Fhod3, FH1/FH2 domain-containing protein 3 in Cavia porcellus

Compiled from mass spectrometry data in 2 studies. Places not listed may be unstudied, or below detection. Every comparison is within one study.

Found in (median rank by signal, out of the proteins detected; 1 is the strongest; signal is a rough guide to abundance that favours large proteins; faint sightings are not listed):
- retina: no. 4500 of 6600 (1 study)

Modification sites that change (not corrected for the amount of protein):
- S1529 phosphorylation (XP_013012627.1): aortic constriction plus isoproterenol heart failure vs sham control — left ventricle free wall of guinea pig hearts — 1.6-fold lower (n=4)
- S1529 phosphorylation (XP_013012627.1): SB p38 inhibitor treatment vs no inhibitor, both in aortic constriction plus isoproterenol heart failure — left ventricle free wall of guinea pig hearts — 1.6-fold higher (n=4)